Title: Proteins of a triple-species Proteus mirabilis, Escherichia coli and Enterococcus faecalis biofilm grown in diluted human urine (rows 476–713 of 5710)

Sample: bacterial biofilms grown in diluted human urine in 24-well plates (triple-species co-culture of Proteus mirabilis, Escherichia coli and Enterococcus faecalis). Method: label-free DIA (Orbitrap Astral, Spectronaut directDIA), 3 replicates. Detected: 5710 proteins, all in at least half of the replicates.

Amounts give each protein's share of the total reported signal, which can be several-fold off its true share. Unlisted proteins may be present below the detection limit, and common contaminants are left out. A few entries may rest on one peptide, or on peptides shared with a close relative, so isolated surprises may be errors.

rank	gene or accession	protein	matched species	share (%)
476	WP_004243653.1	class 1a ribonucleoside-diphosphate reductase subunit alpha		0.032
477	WP_000193866.1	aminopeptidase N		0.032
478	ubiE	Ubiquinone/menaquinone biosynthesis C-methyltransferase UbiE	Proteus mirabilis	0.031
479	WP_004246908.1	DNA-directed RNA polymerase subunit beta'		0.031
480	WP_012368665.1	NAD-dependent epimerase		0.031
481	WP_000884361.1	cytochrome ubiquinol oxidase subunit I		0.031
482	WP_012368573.1			0.031
483	WP_000633738.1	putative quinol monooxygenase		0.031
484	WP_001228972.1	ATP-independent periplasmic protein-refolding chaperone Spy		0.031
485	WP_004247237.1	efflux RND transporter periplasmic adaptor subunit		0.031
486	WP_004243121.1	glycine zipper 2TM domain-containing protein		0.031
487	WP_004244128.1	catabolite repressor/activator		0.031
488	WP_004245086.1	endopeptidase La		0.031
489	speA	Biosynthetic arginine decarboxylase	Proteus mirabilis	0.031
490	WP_004248524.1	tRNA-modifying protein YgfZ		0.031
491	WP_002357318.1	Xaa-Pro peptidase family protein		0.031
492	rpsH	Small ribosomal subunit protein uS8	Proteus mirabilis	0.031
493	WP_004249862.1	acetate--CoA ligase		0.031
494	pgi	Glucose-6-phosphate isomerase	Proteus mirabilis	0.031
495	panC	Pantothenate synthetase	Proteus mirabilis	0.031
496	WP_001174452.1	aldo/keto reductase		0.031
497	WP_004246967.1	bacterioferritin		0.031
498	WP_004249861.1	superoxide dismutase		0.031
499	WP_000886683.1	serine--tRNA ligase		0.031
500	PMI0325	Probable Fe(2+)-trafficking protein	Proteus mirabilis	0.03
501	WP_004247021.1	cold-shock protein		0.03
502	WP_004243150.1	glutamate decarboxylase		0.03
503	WP_012368682.1	N-acetyl-gamma-glutamyl-phosphate reductase		0.03
504	WP_012368129.1			0.03
505	WP_004243727.1	glutathione binding-like protein		0.03
506	WP_000099829.1	2-oxoglutarate dehydrogenase complex dihydrolipoyllysine-residue succinyltransferase		0.03
507	WP_004246809.1	glucose-1-phosphatase		0.03
508	WP_004247823.1	beta-ketoacyl-ACP synthase II		0.03
509	WP_004243991.1	DUF465 domain-containing protein		0.03
510	WP_004242920.1	D-alanine--D-alanine ligase		0.03
511	WP_004246687.1	N-acetylneuraminate anomerase		0.03
512	pheS	Phenylalanine--tRNA ligase alpha subunit	Proteus mirabilis	0.03
513	WP_000907234.1	YebC/PmpR family DNA-binding transcriptional regulator		0.03
514	WP_004250672.1	DNA starvation/stationary phase protection protein		0.03
515	clpP	ATP-dependent Clp protease proteolytic subunit	Proteus mirabilis	0.03
516	WP_012367834.1			0.03
517	leuS	Leucine--tRNA ligase	Proteus mirabilis	0.03
518	WP_000374004.1	bifunctional L-1,2-propanediol dehydrogenase/glycerol dehydrogenase		0.029
519	WP_001297966.1	ribose ABC transporter substrate-binding protein RbsB		0.029
520	WP_004245401.1	glycerol dehydrogenase		0.029
521	WP_012368799.1			0.029
522	WP_002355832.1	GNAT family N-acetyltransferase		0.029
523	WP_012368440.1	type I polyketide synthase		0.029
524	grcA	Autonomous glycyl radical cofactor	Proteus mirabilis	0.029
525	WP_004246863.1	thiol:disulfide interchange protein DsbA		0.029
526	WP_004246019.1	N-acetylglucosamine-6-phosphate deacetylase		0.029
527	WP_004248112.1	aconitate hydratase AcnA		0.029
528	WP_004243163.1	Fe-S cluster assembly ATPase SufC		0.029
529	WP_004249054.1	tripartite tricarboxylate transporter substrate binding protein		0.029
530	WP_004246089.1	tRNA/rRNA methyltransferase		0.029
531	WP_004243888.1	pyridoxine 5'-phosphate synthase		0.029
532	asd	Aspartate-semialdehyde dehydrogenase	Escherichia coli	0.029
533	WP_004244138.1	3-isopropylmalate dehydrogenase		0.029
534	WP_004249614.1	peptide-methionine (S)-S-oxide reductase MsrA		0.029
535	WP_001298330.1	polyribonucleotide nucleotidyltransferase		0.028
536	WP_001062678.1	transcription antiterminator/RNA stability regulator CspE		0.028
537	WP_004242516.1	Hsp20 family protein		0.028
538	kdsA	2-dehydro-3-deoxyphosphooctonate aldolase	Escherichia coli	0.028
539	WP_004245929.1	glycerol dehydrogenase		0.028
540	WP_004248422.1	cysteine synthase A		0.028
541	WP_004247148.1	DUF1440 domain-containing protein		0.028
542	WP_002372250.1			0.028
543	WP_000527955.1	adenylosuccinate synthase		0.028
544	WP_001296626.1	catalase/peroxidase HPI		0.028
545	WP_000931396.1	galactose-1-epimerase		0.028
546	WP_004248155.1	tyrosine--tRNA ligase		0.028
547	WP_004245625.1	dihydroxyacetone kinase subunit DhaK		0.028
548	WP_001003709.1	transaldolase		0.028
549	ilvD	Dihydroxy-acid dehydratase	Proteus mirabilis	0.028
550	WP_012367466.1	protein translocase subunit SecD		0.028
551	WP_001054527.1	transcription termination factor Rho		0.028
552	WP_004246334.1	protoheme IX biogenesis protein HemY		0.027
553	WP_000115381.1	DNA-binding protein StpA		0.027
554	rplC	Large ribosomal subunit protein uL3	Proteus mirabilis	0.027
555	WP_004248953.1	inosine/xanthosine triphosphatase		0.027
556	WP_004250192.1	dihydroxyacetone kinase phosphoryl donor subunit DhaM		0.027
557	WP_004249721.1	cell-envelope stress modulator CpxP		0.027
558	gadC	Glutamate/gamma-aminobutyrate antiporter	Escherichia coli	0.027
559	WP_004246455.1	rhodanese-like domain-containing protein		0.027
560	cysS	Cysteine--tRNA ligase	Proteus mirabilis	0.027
561	WP_000511015.1	phage shock protein PspA		0.027
562	WP_002377094.1	cation-translocating P-type ATPase		0.027
563	lolA	Outer-membrane lipoprotein carrier protein	Proteus mirabilis	0.027
564	WP_004246333.1	uroporphyrinogen-III C-methyltransferase		0.027
565	rpmA	Large ribosomal subunit protein bL27	Proteus mirabilis	0.027
566	WP_004244382.1	ferric iron uptake transcriptional regulator		0.027
567	WP_004243703.1	transcriptional regulator HexA		0.027
568	WP_004242912.1	pyridoxamine 5'-phosphate oxidase family protein		0.027
569	WP_004246391.1	ubiquinone-dependent pyruvate dehydrogenase		0.027
570	WP_012368308.1			0.027
571	WP_001304331.1	pyruvate kinase PykF		0.027
572	WP_004247043.1	nucleoid-associated protein YejK		0.027
573	WP_004248621.1	FAD-dependent oxidoreductase		0.027
574	WP_004244557.1	cold shock domain-containing protein CspD		0.027
575	WP_004242906.1	threo-3-hydroxy-L-aspartate ammonia-lyase		0.027
576	WP_012368000.1	porphobilinogen synthase		0.026
577	WP_004243669.1	1,4-dihydroxy-2-naphthoyl-CoA synthase		0.026
578	WP_004248016.1	universal stress protein UspE		0.026
579	WP_004246243.1	ATP-dependent zinc metalloprotease FtsH		0.026
580	WP_004248202.1	hypothetical protein		0.026
581	WP_004242876.1	isoaspartyl peptidase/L-asparaginase		0.026
582	mtnN	5'-methylthioadenosine/S-adenosylhomocysteine nucleosidase	Proteus mirabilis	0.026
583	ftsK	DNA translocase FtsK	Escherichia coli	0.026
584	pnp	Polyribonucleotide nucleotidyltransferase	Proteus mirabilis	0.026
585	WP_000678201.1	molecular chaperone HtpG		0.026
586	WP_004245607.1	TerB family tellurite resistance protein		0.026
587	WP_001700733.1	translation initiation factor IF-3		0.026
588	WP_001216325.1	triose-phosphate isomerase		0.026
589	WP_004244437.1	Tol-Pal system beta propeller repeat protein TolB		0.026
590	WP_012367931.1	aminotransferase class I/II-fold pyridoxal phosphate-dependent enzyme		0.026
591	WP_041707080.1			0.026
592	WP_004245471.1	UMP kinase		0.026
593	WP_001293000.1	cytosol nonspecific dipeptidase		0.026
594	WP_004249898.1	ferredoxin--NADP(+) reductase		0.026
595	WP_004246045.1	LPS assembly lipoprotein LptE		0.026
596	WP_000424395.1	50S ribosomal protein L4		0.026
597	ydfG	NADP-dependent 3-hydroxy acid dehydrogenase YdfG	Escherichia coli	0.026
598	WP_012367763.1	ACP S-malonyltransferase		0.026
599	WP_036894229.1	gamma-glutamyltransferase		0.026
600	gcvT	Aminomethyltransferase	Proteus mirabilis	0.026
601	WP_000190506.1	F0F1 ATP synthase subunit beta		0.026
602	atpG	ATP synthase gamma chain	Proteus mirabilis	0.025
603	argE	Acetylornithine deacetylase	Proteus mirabilis	0.025
604	WP_004243865.1	nitrogen regulatory protein P-II		0.025
605	purA	Adenylosuccinate synthetase	Enterococcus faecalis	0.025
606	WP_004248956.1	homoserine kinase		0.025
607	WP_004244384.1	flavodoxin FldA		0.025
608	WP_004246816.1	sodium/glutamate symporter		0.025
609	WP_004246396.1	M20 family metallopeptidase		0.025
610	WP_000861334.1	peptidylprolyl isomerase		0.025
611	WP_004243612.1	DUF924 family protein		0.025
612	WP_004248686.1			0.025
613	gltX	Glutamate--tRNA ligase	Proteus mirabilis	0.025
614	WP_012368597.1	SPOR domain-containing protein		0.025
615	WP_004244924.1	MR/P fimbria assembly chaperone MrpD		0.025
616	WP_004248530.1	YecA family protein		0.025
617	WP_000047499.1	ATP-dependent RNA helicase RhlB		0.025
618	WP_004247821.1	beta-ketoacyl-ACP synthase III		0.025
619	WP_000183973.1	aldehyde dehydrogenase AldB		0.025
620	accD	Acetyl-coenzyme A carboxylase carboxyl transferase subunit beta	Proteus mirabilis	0.025
621	WP_000613955.1	50S ribosomal protein L14		0.025
622	WP_004244796.1	CsbD family protein		0.025
623	WP_002396453.1			0.025
624	glyS	Glycine--tRNA ligase beta subunit	Proteus mirabilis	0.025
625	WP_001298306.1	lipoprotein		0.025
626	WP_002356044.1	ClbS/DfsB family four-helix bundle protein		0.025
627	dapE	Succinyl-diaminopimelate desuccinylase	Proteus mirabilis	0.025
628	WP_004249150.1	phosphogluconate dehydratase		0.025
629	WP_012368425.1	transcriptional regulator		0.024
630	WP_000086709.1	phosphate acetyltransferase		0.024
631	WP_004243158.1	cysteine desulfuration protein SufE		0.024
632	WP_002381334.1	VOC family protein		0.024
633	WP_000115964.1	aldehyde dehydrogenase		0.024
634	lepA	Elongation factor 4	Proteus mirabilis	0.024
635	WP_001176599.1	ribosome hibernation promoting factor		0.024
636	WP_001296667.1	lysine decarboxylase CadA		0.024
637	WP_001318165.1	6-phosphofructokinase		0.024
638	WP_002364766.1	leucine--tRNA ligase		0.024
639	proQ	RNA chaperone ProQ	Proteus mirabilis	0.024
640	dcd	dCTP deaminase	Proteus mirabilis	0.024
641	WP_004246571.1	M20 family metallopeptidase		0.024
642	WP_012368496.1	glyoxylate bypass operon transcriptional repressor IclR		0.024
643	WP_004247540.1	type 2 GTP cyclohydrolase I		0.024
644	WP_086935855.1			0.024
645	WP_026090429.1	YciK family oxidoreductase		0.024
646	WP_000847559.1	50S ribosomal protein L13		0.024
647	WP_000983716.1	iron/manganese ABC transporter ATP-binding protein SitB		0.024
648	hemC	Porphobilinogen deaminase	Proteus mirabilis	0.024
649	WP_002355921.1	glycoside hydrolase family 1 protein		0.024
650	WP_000007629.1	preprotein translocase subunit YajC		0.024
651	dadA	D-amino acid dehydrogenase	Proteus mirabilis	0.024
652	rplD	Large ribosomal subunit protein uL4	Proteus mirabilis	0.024
653	lysS	Lysine--tRNA ligase	Proteus mirabilis	0.024
654	WP_004243057.1	L-threonylcarbamoyladenylate synthase		0.024
655	WP_004249162.1	single-stranded DNA-binding protein SSB1		0.024
656	WP_001281253.1	DNA topoisomerase (ATP-hydrolyzing) subunit A		0.023
657	deoB	Phosphopentomutase	Proteus mirabilis	0.023
658	WP_004242633.1	TAXI family TRAP transporter solute-binding subunit		0.023
659	WP_000917208.1	non-heme ferritin		0.023
660	WP_004249279.1	RpiB/LacA/LacB family sugar-phosphate isomerase		0.023
661	WP_004244946.1	choline BCCT transporter BetT		0.023
662	WP_004243162.1	Fe-S cluster assembly protein SufD		0.023
663	WP_004252248.1	class 1b ribonucleoside-diphosphate reductase subunit alpha		0.023
664	WP_004252118.1	MmgE/PrpD family protein		0.023
665	WP_012368874.1	TrbG/VirB9 family P-type conjugative transfer protein		0.023
666	WP_002364763.1			0.023
667	WP_004246586.1	glutamine--fructose-6-phosphate transaminase (isomerizing)		0.023
668	sthA	Soluble pyridine nucleotide transhydrogenase	Proteus mirabilis	0.023
669	rpsQ	Small ribosomal subunit protein uS17	Proteus mirabilis	0.023
670	WP_004252261.1	bifunctional chorismate mutase/prephenate dehydrogenase		0.023
671	WP_001305302.1	glycine cleavage system protein GcvH		0.023
672	valS	Valine--tRNA ligase	Escherichia coli	0.023
673	WP_000372240.1	glutamate decarboxylase		0.023
674	WP_004242757.1	zinc ABC transporter substrate-binding protein ZnuA		0.023
675	WP_004244365.1	methionine gamma-lyase		0.023
676	gcvH	Glycine cleavage system H protein	Proteus mirabilis	0.023
677	WP_004242536.1	DUF5339 domain-containing protein		0.023
678	hmp	Flavohemoprotein	Escherichia coli	0.023
679	WP_004244803.1	NADH:ubiquinone reductase (Na(+)-transporting) subunit B		0.023
680	WP_002355787.1	oligopeptide ABC transporter permease Opp1C		0.023
681	mnmA	tRNA-specific 2-thiouridylase MnmA	Proteus mirabilis	0.023
682	WP_012367478.1	cytochrome o ubiquinol oxidase subunit I		0.023
683	WP_004242765.1	pyruvate kinase		0.023
684	WP_012368849.1	penicillin-binding protein activator		0.023
685	WP_004249583.1	GNAT family N-acetyltransferase		0.023
686	WP_012367487.1	diaminopimelate dehydrogenase		0.023
687	WP_000550679.1	YncE family protein		0.023
688	WP_004247827.1	purine nucleoside phosphoramidase		0.023
689	WP_001019882.1	protein kinase YeaG		0.023
690	WP_002357808.1	flotillin family protein		0.023
691	WP_004245538.1	peptidylprolyl isomerase SurA		0.022
692	ilvD	Dihydroxy-acid dehydratase	Escherichia coli	0.022
693	yggX	Probable Fe(2+)-trafficking protein	Escherichia coli	0.022
694	WP_004251473.1	universal stress protein		0.022
695	WP_012368417.1	ABC transporter substrate-binding protein		0.022
696	WP_000729186.1	50S ribosomal protein L24		0.022
697	WP_004242991.1	bifunctional NADP-dependent 3-hydroxy acid dehydrogenase/3-hydroxypropionate dehydrogenase YdfG		0.022
698	WP_012368171.1			0.022
699	WP_023843594.1	YfbU family protein		0.022
700	WP_004246195.1	ornithine carbamoyltransferase		0.022
701	WP_004249430.1	dihydroxyacetone kinase subunit DhaL		0.022
702	WP_002357923.1	acetolactate synthase AlsS		0.022
703	WP_012368752.1	nucleoid-associated protein		0.022
704	deoA	Thymidine phosphorylase	Proteus mirabilis	0.022
705	WP_012367480.1	lipoprotein		0.022
706	clpX	ATP-dependent Clp protease ATP-binding subunit ClpX	Proteus mirabilis	0.022
707	WP_012367656.1			0.022
708	WP_000623142.1	phosphoenolpyruvate-protein phosphotransferase PtsI		0.022
709	WP_004244798.1	FAD:protein FMN transferase		0.022
710	WP_000096640.1	pyridoxine/pyridoxal/pyridoxamine kinase		0.022
711	WP_002362655.1	DNA polymerase III subunit delta		0.022
712	WP_000256002.1	peptidylprolyl isomerase B		0.022
713	WP_004247070.1	D-lactate dehydrogenase		0.022